Proteins co-purifying with N-terminally tagged ATG101 from human cells (anti-HA pull-down)

ATG101 is a small subunit of the ULK1 autophagy-initiation complex. It binds ATG13 and helps stabilise it. ATG101 carrying an N-terminal HA-miniTurbo tag was pulled down with anti-HA antibodies from SILAC-labelled human cells and compared with an HA-miniTurbo-GFP control pull-down.

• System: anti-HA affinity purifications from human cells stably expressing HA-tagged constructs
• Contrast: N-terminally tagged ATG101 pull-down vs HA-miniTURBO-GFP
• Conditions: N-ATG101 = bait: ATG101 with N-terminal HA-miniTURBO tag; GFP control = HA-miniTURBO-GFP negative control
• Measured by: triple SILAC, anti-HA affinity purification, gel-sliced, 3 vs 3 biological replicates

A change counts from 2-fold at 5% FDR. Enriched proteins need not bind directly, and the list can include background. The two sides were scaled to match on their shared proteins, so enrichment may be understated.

Of 1381 proteins tested, 12 were enriched.

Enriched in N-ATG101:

| gene | protein | fold | same direction in |
| --- | --- | --- | --- |
| TRAPPC9 | Trafficking protein particle complex subunit 9 | 14x | 2/2 |
| ATG101 | Autophagy-related protein 101 | 13x | 3/3 |
| ULK1 | Serine/threonine-protein kinase ULK1 | 12x | 3/3 |
| ATG13 | Autophagy-related protein 13 | 11x | 3/3 |
| RB1CC1 | RB1-inducible coiled-coil protein 1 | 11x | 3/3 |
| CCPG1 | Cell cycle progression protein 1 | 9x | 3/3 |
| BAG2 | BAG family molecular chaperone regulator 2 | 5.6x | 3/3 |
| PFKM | ATP-dependent 6-phosphofructokinase, muscle type | 5x | 3/3 |
| HSPA8 | Heat shock cognate 71 kDa protein | 4.9x | 3/3 |
| HSPA6/HSPA7 | Heat shock 70 kDa protein 6 | 4.9x | 3/3 |
| RPA1 | Replication protein A 70 kDa DNA-binding subunit | 4.8x | 3/3 |
| HSPA1B/HSPA1A | Heat shock 70 kDa protein 1B | 4.2x | 3/3 |

ULK1, ATG13 and FIP200 (RB1CC1) all co-purify with ATG101, which shows the bait was incorporated into the complex. The FIP200-binding receptor CCPG1, BAG2 and Hsp70 chaperones are also enriched. TRAPPC9, a subunit of the TRAPP membrane-trafficking complex, is the most enriched protein.